BCL7-like – BCL7-like, Drosophila melanogaster

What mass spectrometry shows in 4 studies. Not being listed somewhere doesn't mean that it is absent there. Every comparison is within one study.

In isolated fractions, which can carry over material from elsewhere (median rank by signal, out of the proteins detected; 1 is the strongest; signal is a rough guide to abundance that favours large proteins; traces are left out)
  embryo, nucleus  no. 370 of 3600 (1 study)
  L2-4 cells, final pellet  no. 930 of 3300 (1 study)
  Kc167 cells, nucleus  no. 1000 of 3600 (1 study)

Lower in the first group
  salm knockdown vs wild type — indirect flight muscles of adult Drosophila melanogaster — 2.4× (n=2)